PADG_03967 – Proteasome endopeptidase complex, Paracoccidioides brasiliensis

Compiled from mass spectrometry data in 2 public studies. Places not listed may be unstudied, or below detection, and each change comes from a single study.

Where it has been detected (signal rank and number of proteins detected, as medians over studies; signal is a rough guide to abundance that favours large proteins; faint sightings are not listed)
yeast cells: rank 390 of 1200 (1 study)
cultured cells: rank 600 of 1800 (1 study)

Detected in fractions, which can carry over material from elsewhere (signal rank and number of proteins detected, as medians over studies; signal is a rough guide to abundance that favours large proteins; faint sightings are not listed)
cultured cells, extracellular vesicles: rank 76 of 660 (1 study)